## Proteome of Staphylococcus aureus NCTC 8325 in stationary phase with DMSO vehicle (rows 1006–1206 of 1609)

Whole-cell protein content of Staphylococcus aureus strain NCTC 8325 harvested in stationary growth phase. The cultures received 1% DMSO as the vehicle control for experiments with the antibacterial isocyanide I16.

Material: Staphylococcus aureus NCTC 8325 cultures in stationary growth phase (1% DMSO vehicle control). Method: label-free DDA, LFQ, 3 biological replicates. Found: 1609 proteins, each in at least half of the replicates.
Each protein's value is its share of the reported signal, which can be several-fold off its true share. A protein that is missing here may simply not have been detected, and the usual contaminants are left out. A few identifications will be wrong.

{"rank": 1006, "symbol": "guaC", "protein_name": "GMP reductase", "abundance (ppm)": 76}
{"rank": 1007, "symbol": "SAOUHSC_02875", "protein_name": "D-lactate dehydrogenase", "abundance (ppm)": 76}
{"rank": 1008, "symbol": "SAOUHSC_00738", "protein_name": "MFS domain-containing protein", "abundance (ppm)": 76}
{"rank": 1009, "symbol": "SAOUHSC_00234", "protein_name": "HTH gntR-type domain-containing protein", "abundance (ppm)": 75}
{"rank": 1010, "symbol": "SAOUHSC_00491", "protein_name": "2-amino-4-hydroxy-6-hydroxymethyldihydropteridine diphosphokinase", "abundance (ppm)": 75}
{"rank": 1011, "symbol": "SAOUHSC_01649", "protein_name": "Rhomboid family protein", "abundance (ppm)": 75}
{"rank": 1012, "symbol": "SAOUHSC_00774", "protein_name": "HD domain-containing protein", "abundance (ppm)": 75}
{"rank": 1013, "symbol": "SAOUHSC_01579", "protein_name": "Hypothetical phage protein", "abundance (ppm)": 75}
{"rank": 1014, "symbol": "SAOUHSC_02654", "protein_name": "Ferredoxin--NADP reductase", "abundance (ppm)": 75}
{"rank": 1015, "symbol": "SAOUHSC_01717", "protein_name": "U32 family peptidase", "abundance (ppm)": 75}
{"rank": 1016, "symbol": "mtlD", "protein_name": "Mannitol-1-phosphate 5-dehydrogenase", "abundance (ppm)": 74}
{"rank": 1017, "symbol": "SAOUHSC_02618", "protein_name": "ABC-2 type transporter transmembrane domain-containing protein", "abundance (ppm)": 74}
{"rank": 1018, "symbol": "recX", "protein_name": "Regulatory protein RecX", "abundance (ppm)": 74}
{"rank": 1019, "symbol": "lacR", "protein_name": "Lactose phosphotransferase system repressor", "abundance (ppm)": 74}
{"rank": 1020, "symbol": "murQ", "protein_name": "N-acetylmuramic acid 6-phosphate etherase", "abundance (ppm)": 74}
{"rank": 1021, "symbol": "SAOUHSC_02154", "protein_name": "ABC transporter, ATP-binding protein, putative", "abundance (ppm)": 74}
{"rank": 1022, "symbol": "recR", "protein_name": "Recombination protein RecR", "abundance (ppm)": 74}
{"rank": 1023, "symbol": "SAOUHSC_00707", "protein_name": "Tagatose-6-phosphate kinase", "abundance (ppm)": 74}
{"rank": 1024, "symbol": "pyrF", "protein_name": "Orotidine 5'-phosphate decarboxylase", "abundance (ppm)": 74}
{"rank": 1025, "symbol": "SAOUHSC_01450", "protein_name": "Amino acid permease", "abundance (ppm)": 73}
{"rank": 1026, "symbol": "tagX", "protein_name": "Putative glycosyltransferase TagX", "abundance (ppm)": 73}
{"rank": 1027, "symbol": "SAOUHSC_01661", "protein_name": "tRNA (Adenine-N(1))-methyltransferase", "abundance (ppm)": 73}
{"rank": 1028, "symbol": "scpA", "protein_name": "Segregation and condensation protein A", "abundance (ppm)": 73}
{"rank": 1029, "symbol": "SAOUHSC_01652", "protein_name": "Penicillin-binding protein 3", "abundance (ppm)": 73}
{"rank": 1030, "symbol": "SAOUHSC_00382", "protein_name": "NAD(P)-bd_dom domain-containing protein", "abundance (ppm)": 73}
{"rank": 1031, "symbol": "SAOUHSC_00615", "protein_name": "Haloacid dehalogenase-like hydrolase, putative", "abundance (ppm)": 73}
{"rank": 1032, "symbol": "SAOUHSC_01836", "protein_name": "PTS glucose transporter subunit IIBC", "abundance (ppm)": 72}
{"rank": 1033, "symbol": "topB", "protein_name": "DNA topoisomerase 3", "abundance (ppm)": 72}
{"rank": 1034, "symbol": "SAOUHSC_02742", "protein_name": "Amino acid transporter, putative", "abundance (ppm)": 72}
{"rank": 1035, "symbol": "SAOUHSC_00175", "protein_name": "Multiple sugar-binding transport ATP-binding protein, putative", "abundance (ppm)": 72}
{"rank": 1036, "symbol": "mcsB", "protein_name": "Protein-arginine kinase", "abundance (ppm)": 72}
{"rank": 1037, "symbol": "SAOUHSC_02388", "protein_name": "HTH arsR-type domain-containing protein", "abundance (ppm)": 72}
{"rank": 1038, "symbol": "SAOUHSC_01781", "protein_name": "Uncharacterized protein", "abundance (ppm)": 72}
{"rank": 1039, "symbol": "SAOUHSC_01499", "protein_name": "Uncharacterized protein", "abundance (ppm)": 72}
{"rank": 1040, "symbol": "SAOUHSC_01259", "protein_name": "HTH cro/C1-type domain-containing protein", "abundance (ppm)": 71}
{"rank": 1041, "symbol": "SAOUHSC_00731", "protein_name": "ABC transporter domain protein", "abundance (ppm)": 71}
{"rank": 1042, "symbol": "SAOUHSC_01716", "protein_name": "Peptidase_U32_C domain-containing protein", "abundance (ppm)": 71}
{"rank": 1043, "symbol": "scpB", "protein_name": "Segregation and condensation protein B", "abundance (ppm)": 71}
{"rank": 1044, "symbol": "SAOUHSC_00342", "protein_name": "Chromosome partioning protein, ParB family, putative", "abundance (ppm)": 71}
{"rank": 1045, "symbol": "dnaJ", "protein_name": "Chaperone protein DnaJ", "abundance (ppm)": 71}
{"rank": 1046, "symbol": "SAOUHSC_01991", "protein_name": "ABC transporter, permease protein, putative", "abundance (ppm)": 71}
{"rank": 1047, "symbol": "SAOUHSC_01134", "protein_name": "DNA-binding protein", "abundance (ppm)": 71}
{"rank": 1048, "symbol": "rqcP", "protein_name": "S4 domain-containing protein", "abundance (ppm)": 70}
{"rank": 1049, "symbol": "lgt", "protein_name": "Phosphatidylglycerol--prolipoprotein diacylglyceryl transferase", "abundance (ppm)": 70}
{"rank": 1050, "symbol": "SAOUHSC_00763", "protein_name": "YigZ family protein", "abundance (ppm)": 70}
{"rank": 1051, "symbol": "SAOUHSC_01336", "protein_name": "UPF0291 protein SAOUHSC_01336", "abundance (ppm)": 70}
{"rank": 1052, "symbol": "SAOUHSC_00802", "protein_name": "Carboxylesterase, putative", "abundance (ppm)": 70}
{"rank": 1053, "symbol": "SAOUHSC_00579", "protein_name": "Phosphomevalonate kinase", "abundance (ppm)": 70}
{"rank": 1054, "symbol": "SAOUHSC_00827", "protein_name": "Histidine phosphatase family protein", "abundance (ppm)": 70}
{"rank": 1055, "symbol": "SAOUHSC_01476", "protein_name": "MazG domain-containing protein", "abundance (ppm)": 69}
{"rank": 1056, "symbol": "dnaB", "protein_name": "Replicative helicase loading/DNA remodeling protein DnaB", "abundance (ppm)": 69}
{"rank": 1057, "symbol": "SAOUHSC_01497", "protein_name": "L-asparaginase, putative", "abundance (ppm)": 69}
{"rank": 1058, "symbol": "SAOUHSC_00276", "protein_name": "TIGR01741 family protein", "abundance (ppm)": 69}
{"rank": 1059, "symbol": "truB", "protein_name": "tRNA pseudouridine synthase B", "abundance (ppm)": 69}
{"rank": 1060, "symbol": "gatD", "protein_name": "Lipid II isoglutaminyl synthase (glutamine-hydrolyzing) subunit GatD", "abundance (ppm)": 69}
{"rank": 1061, "symbol": "SAOUHSC_02605", "protein_name": "M20_dimer domain-containing protein", "abundance (ppm)": 69}
{"rank": 1062, "symbol": "SAOUHSC_02515", "protein_name": "Uncharacterized protein", "abundance (ppm)": 68}
{"rank": 1063, "symbol": "SAOUHSC_00115", "protein_name": "Non-specific protein-tyrosine kinase", "abundance (ppm)": 68}
{"rank": 1064, "symbol": "cobB", "protein_name": "NAD-dependent protein deacetylase", "abundance (ppm)": 68}
{"rank": 1065, "symbol": "SAOUHSC_00577", "protein_name": "Mevalonate kinase", "abundance (ppm)": 68}
{"rank": 1066, "symbol": "dapH", "protein_name": "2,3,4,5-tetrahydropyridine-2,6-dicarboxylate N-acetyltransferase", "abundance (ppm)": 67}
{"rank": 1067, "symbol": "SAOUHSC_01602", "protein_name": "Transcriptional regulator, putative", "abundance (ppm)": 67}
{"rank": 1068, "symbol": "uvrC", "protein_name": "UvrABC system protein C", "abundance (ppm)": 67}
{"rank": 1069, "symbol": "SAOUHSC_00726", "protein_name": "AHS1 domain-containing protein", "abundance (ppm)": 67}
{"rank": 1070, "symbol": "ruvB", "protein_name": "Holliday junction branch migration complex subunit RuvB", "abundance (ppm)": 67}
{"rank": 1071, "symbol": "SAOUHSC_00056", "protein_name": "HTH araC/xylS-type domain-containing protein", "abundance (ppm)": 67}
{"rank": 1072, "symbol": "SAOUHSC_01677", "protein_name": "NfeD domain-containing protein", "abundance (ppm)": 67}
{"rank": 1073, "symbol": "SAOUHSC_02790", "protein_name": "DUF3427 domain-containing protein", "abundance (ppm)": 67}
{"rank": 1074, "symbol": "SAOUHSC_02258", "protein_name": "Nitroreductase domain-containing protein", "abundance (ppm)": 66}
{"rank": 1075, "symbol": "SAOUHSC_02704", "protein_name": "ZT_dimer domain-containing protein", "abundance (ppm)": 66}
{"rank": 1076, "symbol": "SAOUHSC_01206", "protein_name": "UPF0122 protein SAOUHSC_01206", "abundance (ppm)": 66}
{"rank": 1077, "symbol": "trmR", "protein_name": "tRNA 5-hydroxyuridine methyltransferase", "abundance (ppm)": 66}
{"rank": 1078, "symbol": "gtfA", "protein_name": "UDP-N-acetylglucosamine--peptide N-acetylglucosaminyltransferase GtfA subunit", "abundance (ppm)": 66}
{"rank": 1079, "symbol": "SAOUHSC_00129", "protein_name": "UDP-N-acetylglucosamine 2-epimerase", "abundance (ppm)": 66}
{"rank": 1080, "symbol": "SAOUHSC_02269", "protein_name": "Sucrose operon repressor, putative", "abundance (ppm)": 65}
{"rank": 1081, "symbol": "SAOUHSC_01657", "protein_name": "ABC transporter, putative", "abundance (ppm)": 65}
{"rank": 1082, "symbol": "SAOUHSC_00794", "protein_name": "Glycolytic operon regulator", "abundance (ppm)": 65}
{"rank": 1083, "symbol": "aroB", "protein_name": "3-dehydroquinate synthase", "abundance (ppm)": 65}
{"rank": 1084, "symbol": "SAOUHSC_00613", "protein_name": "Iron compound ABC transporter, substrate-binding protein, putative", "abundance (ppm)": 65}
{"rank": 1085, "symbol": "mazF", "protein_name": "Endoribonuclease MazF", "abundance (ppm)": 65}
{"rank": 1086, "symbol": "birA", "protein_name": "Bifunctional ligase/repressor BirA", "abundance (ppm)": 64}
{"rank": 1087, "symbol": "SAOUHSC_02474", "protein_name": "Uncharacterized protein", "abundance (ppm)": 64}
{"rank": 1088, "symbol": "lacG", "protein_name": "6-phospho-beta-galactosidase", "abundance (ppm)": 63}
{"rank": 1089, "symbol": "SAOUHSC_01847", "protein_name": "N-acetyltransferase domain-containing protein", "abundance (ppm)": 63}
{"rank": 1090, "symbol": "lip2", "protein_name": "Lipase 2", "abundance (ppm)": 63}
{"rank": 1091, "symbol": "SAOUHSC_02626", "protein_name": "Uncharacterized protein", "abundance (ppm)": 63}
{"rank": 1092, "symbol": "SAOUHSC_01318", "protein_name": "Uncharacterized protein", "abundance (ppm)": 63}
{"rank": 1093, "symbol": "tilS", "protein_name": "tRNA(Ile)-lysidine synthase", "abundance (ppm)": 63}
{"rank": 1094, "symbol": "SAOUHSC_00572", "protein_name": "ThrE domain-containing protein", "abundance (ppm)": 63}
{"rank": 1095, "symbol": "SAOUHSC_02090", "protein_name": "Conserved hypothetical phage protein", "abundance (ppm)": 63}
{"rank": 1096, "symbol": "prfB", "protein_name": "Peptide chain release factor 2", "abundance (ppm)": 63}
{"rank": 1097, "symbol": "tarA", "protein_name": "N-acetylglucosaminyldiphosphoundecaprenol N-acetyl-beta-D-mannosaminyltransferase", "abundance (ppm)": 63}
{"rank": 1098, "symbol": "SAOUHSC_00696", "protein_name": "Aldo_ket_red domain-containing protein", "abundance (ppm)": 63}
{"rank": 1099, "symbol": "lytR", "protein_name": "Transcriptional regulatory protein LytR", "abundance (ppm)": 62}
{"rank": 1100, "symbol": "SAOUHSC_01514", "protein_name": "Hypothetical phage protein", "abundance (ppm)": 62}
{"rank": 1101, "symbol": "SAOUHSC_02694", "protein_name": "Thioredoxin-like_fold domain-containing protein", "abundance (ppm)": 62}
{"rank": 1102, "symbol": "SAOUHSC_00310", "protein_name": "Ascorbate-specific PTS system EIIC component", "abundance (ppm)": 62}
{"rank": 1103, "symbol": "sasG", "protein_name": "Surface protein G", "abundance (ppm)": 62}
{"rank": 1104, "symbol": "SAOUHSC_00490", "protein_name": "7,8-dihydroneopterin aldolase", "abundance (ppm)": 62}
{"rank": 1105, "symbol": "SAOUHSC_01592", "protein_name": "Transcriptional regulator, Fur, putative", "abundance (ppm)": 61}
{"rank": 1106, "symbol": "thiI", "protein_name": "Probable tRNA sulfurtransferase", "abundance (ppm)": 61}
{"rank": 1107, "symbol": "SAOUHSC_00236", "protein_name": "6-phospho-beta-glucosidase, putative", "abundance (ppm)": 61}
{"rank": 1108, "symbol": "SAOUHSC_02400", "protein_name": "PTS system mannitol-specific EIICB component", "abundance (ppm)": 61}
{"rank": 1109, "symbol": "rimP", "protein_name": "Ribosome maturation factor RimP", "abundance (ppm)": 61}
{"rank": 1110, "symbol": "SAOUHSC_02529", "protein_name": "Glyoxalase-like_dom domain-containing protein", "abundance (ppm)": 60}
{"rank": 1111, "symbol": "SAOUHSC_00961", "protein_name": "Competence protein ComK", "abundance (ppm)": 60}
{"rank": 1112, "symbol": "SAOUHSC_01123", "protein_name": "XRE family transcriptional regulator", "abundance (ppm)": 60}
{"rank": 1113, "symbol": "SAOUHSC_00617", "protein_name": "Uncharacterized protein", "abundance (ppm)": 60}
{"rank": 1114, "symbol": "SAOUHSC_00359", "protein_name": "Phosphoglycerate mutase family protein", "abundance (ppm)": 60}
{"rank": 1115, "symbol": "SAOUHSC_01425", "protein_name": "N-acetyltransferase domain-containing protein", "abundance (ppm)": 60}
{"rank": 1116, "symbol": "SAOUHSC_02268", "protein_name": "Sucrose-6-phosphate hydrolase", "abundance (ppm)": 60}
{"rank": 1117, "symbol": "recD2", "protein_name": "ATP-dependent RecD-like DNA helicase", "abundance (ppm)": 59}
{"rank": 1118, "symbol": "SAOUHSC_00312", "protein_name": "Mannitol-specific phosphotransferase enzyme IIA component", "abundance (ppm)": 59}
{"rank": 1119, "symbol": "SAOUHSC_02043", "protein_name": "Phage head protein, putative", "abundance (ppm)": 59}
{"rank": 1120, "symbol": "SAOUHSC_00319", "protein_name": "Bac_luciferase domain-containing protein", "abundance (ppm)": 59}
{"rank": 1121, "symbol": "SAOUHSC_00333", "protein_name": "ABC transporter, ATP-binding protein, putative", "abundance (ppm)": 59}
{"rank": 1122, "symbol": "SAOUHSC_00940", "protein_name": "CYTH domain-containing protein", "abundance (ppm)": 59}
{"rank": 1123, "symbol": "SAOUHSC_01863", "protein_name": "PepSY domain-containing protein", "abundance (ppm)": 59}
{"rank": 1124, "symbol": "SAOUHSC_00067", "protein_name": "L-lactate permease", "abundance (ppm)": 59}
{"rank": 1125, "symbol": "aroE", "protein_name": "Shikimate dehydrogenase (NADP(+))", "abundance (ppm)": 58}
{"rank": 1126, "symbol": "xseA", "protein_name": "Exodeoxyribonuclease 7 large subunit", "abundance (ppm)": 58}
{"rank": 1127, "symbol": "SAOUHSC_00297", "protein_name": "MurR/RpiR family transcriptional regulator", "abundance (ppm)": 58}
{"rank": 1128, "symbol": "tarJ'", "protein_name": "Ribulose-5-phosphate reductase 2", "abundance (ppm)": 58}
{"rank": 1129, "symbol": "SAOUHSC_02575", "protein_name": "DUF4870 domain-containing protein", "abundance (ppm)": 57}
{"rank": 1130, "symbol": "SAOUHSC_00705", "protein_name": "Cys-tRNA(Pro)/Cys-tRNA(Cys) deacylase", "abundance (ppm)": 57}
{"rank": 1131, "symbol": "queH", "protein_name": "Epoxyqueuosine reductase QueH", "abundance (ppm)": 57}
{"rank": 1132, "symbol": "SAOUHSC_00331", "protein_name": "HTH cro/C1-type domain-containing protein", "abundance (ppm)": 57}
{"rank": 1133, "symbol": "SAOUHSC_02280", "protein_name": "tRNA threonylcarbamoyladenosine biosynthesis protein TsaE", "abundance (ppm)": 57}
{"rank": 1134, "symbol": "SAOUHSC_02621", "protein_name": "Putative 3-methyladenine DNA glycosylase", "abundance (ppm)": 57}
{"rank": 1135, "symbol": "SAOUHSC_02739", "protein_name": "2-dehydropantoate 2-reductase", "abundance (ppm)": 56}
{"rank": 1136, "symbol": "tmcAL", "protein_name": "tRNA(Met) cytidine acetate ligase", "abundance (ppm)": 56}
{"rank": 1137, "symbol": "miaA", "protein_name": "tRNA dimethylallyltransferase", "abundance (ppm)": 56}
{"rank": 1138, "symbol": "splB", "protein_name": "Serine protease SplB", "abundance (ppm)": 56}
{"rank": 1139, "symbol": "SAOUHSC_00730", "protein_name": "DNA helicase", "abundance (ppm)": 56}
{"rank": 1140, "symbol": "Q2FXF4", "protein_name": "LYZ2 domain-containing protein", "abundance (ppm)": 56}
{"rank": 1141, "symbol": "agrB", "protein_name": "Accessory gene regulator protein B", "abundance (ppm)": 56}
{"rank": 1142, "symbol": "SAOUHSC_02724", "protein_name": "Uncharacterized protein", "abundance (ppm)": 56}
{"rank": 1143, "symbol": "uppP", "protein_name": "Undecaprenyl-diphosphatase", "abundance (ppm)": 55}
{"rank": 1144, "symbol": "SAOUHSC_02246", "protein_name": "Fe/B12 periplasmic-binding domain-containing protein", "abundance (ppm)": 55}
{"rank": 1145, "symbol": "SAOUHSC_03045", "protein_name": "Cold shock protein CspA", "abundance (ppm)": 55}
{"rank": 1146, "symbol": "SAOUHSC_00732", "protein_name": "Amino acid ABC transporter, permease protein, putative", "abundance (ppm)": 55}
{"rank": 1147, "symbol": "SAOUHSC_00441", "protein_name": "N-acetyltransferase domain-containing protein", "abundance (ppm)": 55}
{"rank": 1148, "symbol": "SAOUHSC_00466", "protein_name": "Putative 4-diphosphocytidyl-2-C-methyl-D-erythritol kinase", "abundance (ppm)": 55}
{"rank": 1149, "symbol": "SAOUHSC_01160", "protein_name": "VOC domain-containing protein", "abundance (ppm)": 55}
{"rank": 1150, "symbol": "SAOUHSC_01190", "protein_name": "Thiamine diphosphokinase", "abundance (ppm)": 55}
{"rank": 1151, "symbol": "SAOUHSC_02274", "protein_name": "ABC transporter, ATP-binding protein, putative", "abundance (ppm)": 55}
{"rank": 1152, "symbol": "SAOUHSC_00711", "protein_name": "HlyC/CorC family transporter", "abundance (ppm)": 54}
{"rank": 1153, "symbol": "SAOUHSC_02134", "protein_name": "Nitric oxide synthase oxygenase", "abundance (ppm)": 54}
{"rank": 1154, "symbol": "fmtA", "protein_name": "Teichoic acid D-alanine hydrolase", "abundance (ppm)": 54}
{"rank": 1155, "symbol": "SAOUHSC_02723", "protein_name": "Glycerate kinase, putative", "abundance (ppm)": 54}
{"rank": 1156, "symbol": "SAOUHSC_01700", "protein_name": "CP-type G domain-containing protein", "abundance (ppm)": 54}
{"rank": 1157, "symbol": "hptR", "protein_name": "Transcriptional regulatory protein HptR", "abundance (ppm)": 54}
{"rank": 1158, "symbol": "nnrD", "protein_name": "ADP-dependent (S)-NAD(P)H-hydrate dehydratase", "abundance (ppm)": 54}
{"rank": 1159, "symbol": "SAOUHSC_01468", "protein_name": "YpoC-like domain-containing protein", "abundance (ppm)": 54}
{"rank": 1160, "symbol": "trmB", "protein_name": "tRNA (guanine-N(7)-)-methyltransferase", "abundance (ppm)": 54}
{"rank": 1161, "symbol": "SAOUHSC_00862", "protein_name": "DUF1027 domain-containing protein", "abundance (ppm)": 54}
{"rank": 1162, "symbol": "rsmI", "protein_name": "Ribosomal RNA small subunit methyltransferase I", "abundance (ppm)": 54}
{"rank": 1163, "symbol": "SAOUHSC_00547", "protein_name": "Glycos_transf_1 domain-containing protein", "abundance (ppm)": 53}
{"rank": 1164, "symbol": "SAOUHSC_01279", "protein_name": "Hydrolase, alpha/beta fold family domain protein", "abundance (ppm)": 53}
{"rank": 1165, "symbol": "SAOUHSC_00720", "protein_name": "6-carboxy-5,6,7,8-tetrahydropterin synthase", "abundance (ppm)": 53}
{"rank": 1166, "symbol": "lrgB", "protein_name": "Antiholin-like protein LrgB", "abundance (ppm)": 53}
{"rank": 1167, "symbol": "SAOUHSC_02692", "protein_name": "Antitoxin", "abundance (ppm)": 53}
{"rank": 1168, "symbol": "SAOUHSC_00301", "protein_name": "Abhydrolase_3 domain-containing protein", "abundance (ppm)": 52}
{"rank": 1169, "symbol": "SAOUHSC_01872", "protein_name": "NAD(P)/FAD-dependent oxidoreductase", "abundance (ppm)": 52}
{"rank": 1170, "symbol": "rpmF", "protein_name": "Large ribosomal subunit protein bL32", "abundance (ppm)": 52}
{"rank": 1171, "symbol": "SAOUHSC_01849", "protein_name": "Acetoin utilization protein AcuC", "abundance (ppm)": 52}
{"rank": 1172, "symbol": "SAOUHSC_00186", "protein_name": "Lipoprotein, putative", "abundance (ppm)": 52}
{"rank": 1173, "symbol": "SAOUHSC_02976", "protein_name": "Mannose-6-phosphate isomerase", "abundance (ppm)": 52}
{"rank": 1174, "symbol": "SAOUHSC_00180", "protein_name": "Gfo/Idh/MocA family oxidoreductase", "abundance (ppm)": 52}
{"rank": 1175, "symbol": "SAOUHSC_00941", "protein_name": "UPF0738 protein SAOUHSC_00941", "abundance (ppm)": 52}
{"rank": 1176, "symbol": "SAOUHSC_02472", "protein_name": "AAA domain-containing protein", "abundance (ppm)": 52}
{"rank": 1177, "symbol": "xseB", "protein_name": "Exodeoxyribonuclease 7 small subunit", "abundance (ppm)": 51}
{"rank": 1178, "symbol": "SAOUHSC_01899", "protein_name": "Staphylococcal protein", "abundance (ppm)": 51}
{"rank": 1179, "symbol": "SAOUHSC_00119", "protein_name": "Capsular polysaccharide synthesis enzyme Cap8F", "abundance (ppm)": 51}
{"rank": 1180, "symbol": "yqeK", "protein_name": "Bis(5'-nucleosyl)-tetraphosphatase, symmetrical", "abundance (ppm)": 51}
{"rank": 1181, "symbol": "SAOUHSC_00581", "protein_name": "FAD-containing oxidoreductase", "abundance (ppm)": 51}
{"rank": 1182, "symbol": "SAOUHSC_00330", "protein_name": "DUF1398 domain-containing protein", "abundance (ppm)": 50}
{"rank": 1183, "symbol": "SAOUHSC_02826", "protein_name": "HTH marR-type domain-containing protein", "abundance (ppm)": 50}
{"rank": 1184, "symbol": "SAOUHSC_02129", "protein_name": "Staphostatin_A domain-containing protein", "abundance (ppm)": 50}
{"rank": 1185, "symbol": "SAOUHSC_00788", "protein_name": "Gluconeogenesis factor", "abundance (ppm)": 50}
{"rank": 1186, "symbol": "secY", "protein_name": "Protein translocase subunit SecY", "abundance (ppm)": 50}
{"rank": 1187, "symbol": "SAOUHSC_00995", "protein_name": "Putative acetyltransferase SAOUHSC_00995", "abundance (ppm)": 50}
{"rank": 1188, "symbol": "SAOUHSC_02309", "protein_name": "YdbS-like PH domain-containing protein", "abundance (ppm)": 50}
{"rank": 1189, "symbol": "SAOUHSC_02899", "protein_name": "Amidohydro-rel domain-containing protein", "abundance (ppm)": 49}
{"rank": 1190, "symbol": "SAOUHSC_01502", "protein_name": "ATP-dependent DNA helicase RecQ, putative", "abundance (ppm)": 49}
{"rank": 1191, "symbol": "queG", "protein_name": "Epoxyqueuosine reductase", "abundance (ppm)": 49}
{"rank": 1192, "symbol": "ybeY", "protein_name": "Endoribonuclease YbeY", "abundance (ppm)": 49}
{"rank": 1193, "symbol": "SAOUHSC_02374", "protein_name": "Peptidase M20 domain-containing protein 2", "abundance (ppm)": 49}
{"rank": 1194, "symbol": "recF", "protein_name": "DNA replication and repair protein RecF", "abundance (ppm)": 49}
{"rank": 1195, "symbol": "SAOUHSC_00659", "protein_name": "Uncharacterized protein", "abundance (ppm)": 48}
{"rank": 1196, "symbol": "SAOUHSC_01624", "protein_name": "Biotin carboxyl carrier protein of acetyl-CoA carboxylase", "abundance (ppm)": 48}
{"rank": 1197, "symbol": "xerD", "protein_name": "Tyrosine recombinase XerD", "abundance (ppm)": 48}
{"rank": 1198, "symbol": "SAOUHSC_02697", "protein_name": "Amino acid ABC transporter, ATP-binding protein, putative", "abundance (ppm)": 48}
{"rank": 1199, "symbol": "SAOUHSC_02906", "protein_name": "Uncharacterized protein", "abundance (ppm)": 48}
{"rank": 1200, "symbol": "asd", "protein_name": "Aspartate-semialdehyde dehydrogenase", "abundance (ppm)": 48}
{"rank": 1201, "symbol": "SAOUHSC_01044", "protein_name": "UPF0223 protein SAOUHSC_01044", "abundance (ppm)": 48}
{"rank": 1202, "symbol": "SAOUHSC_02103", "protein_name": "UPF0421 protein SAOUHSC_02103", "abundance (ppm)": 48}
{"rank": 1203, "symbol": "menD", "protein_name": "2-succinyl-5-enolpyruvyl-6-hydroxy-3-cyclohexene-1-carboxylate synthase", "abundance (ppm)": 48}
{"rank": 1204, "symbol": "sarS", "protein_name": "HTH-type transcriptional regulator SarS", "abundance (ppm)": 48}
{"rank": 1205, "symbol": "rnhB", "protein_name": "Ribonuclease HII", "abundance (ppm)": 48}
{"rank": 1206, "symbol": "hflX", "protein_name": "GTPase HflX", "abundance (ppm)": 48}